**Glutamate--tRNA ligase (gltX) in Pseudomonas putida**

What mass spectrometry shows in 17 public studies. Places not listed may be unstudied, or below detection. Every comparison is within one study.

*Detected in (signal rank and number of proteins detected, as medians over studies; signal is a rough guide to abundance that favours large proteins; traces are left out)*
- cultured cells: rank 310 of 2000 (16 studies, middle half 270 to 380)

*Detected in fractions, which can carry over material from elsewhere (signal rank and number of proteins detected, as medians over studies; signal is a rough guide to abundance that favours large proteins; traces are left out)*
- cultured cells, membranes: rank 390 of 2400 (1 study)

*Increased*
- isoprenol vs no isoprenol, in Pseudomonas putida KT2440 strain HGL0638 cultured in M9 glucose medium: 1.7× (n=3)